## Ddx25 (ATP-dependent RNA helicase DDX25) in Rattus norvegicus

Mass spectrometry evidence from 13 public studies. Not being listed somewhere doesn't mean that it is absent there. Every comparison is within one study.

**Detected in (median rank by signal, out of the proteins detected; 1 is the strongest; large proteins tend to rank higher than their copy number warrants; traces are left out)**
* muscle; #230 of 1400 (1 study)
* spermatids; #420 of 4200 (1 study)
* spermatocytes; #480 of 4300 (1 study)
* kidney; #740 of 2900 (3 studies, 720 to 1000)
* testis; #1200 of 3000 (4 studies, 1100 to 1800)
* INS-1E cells; #2200 of 10000 (1 study)
* PC12 cells; #1200 of 1900 (1 study)
* lung; #2200 of 5100 (1 study)
* cardiomyocytes; #2300 of 4000 (1 study)
* cerebral cortex; #2300 of 3900 (1 study)
* Sertoli cells; #2600 of 4400 (1 study)
* spinal cord; #3200 of 5700 (2 studies, 2400 to 4000)
* brain; #3500 of 5500 (2 studies, 1800 to 5200)

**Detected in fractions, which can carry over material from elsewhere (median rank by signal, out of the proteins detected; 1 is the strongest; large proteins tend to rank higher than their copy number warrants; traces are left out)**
* spermatids, manchette; #410 of 1700 (1 study)
* INS-1E cells, cytoplasm; #1200 of 6800 (1 study)

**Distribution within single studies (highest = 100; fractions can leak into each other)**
* kidney 100, testis 82, skeletal muscle 22, spleen 19, down to liver 11
* kidney 100, testis 40, lung 18
* fractions of INS-1E cells: cytoplasm 100, whole 37, nucleus 20, membranes 12

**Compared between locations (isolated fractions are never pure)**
* Rattus norvegicus INS-1E cells | cytoplasm vs total lysate | 2.1x higher (n=3)
* Rattus norvegicus INS-1E cells | membrane fraction vs total lysate | 3.7x lower (n=3)
* Rattus norvegicus INS-1E cells | nucleus vs total lysate | 1.9x lower (n=3)
* Rattus norvegicus | kidney vs lung | 6.1x higher (n=8, technical repeats)
* Rattus norvegicus | lung vs kidney | 5.8x lower (n=4)
* Rattus norvegicus | skeletal muscle vs liver, both fresh frozen | 21x higher (n=4)
* Rattus norvegicus | testis vs liver, both fresh frozen | 2.3x higher (n=4)
* Rattus norvegicus | testis vs kidney | 2.4x lower (n=4)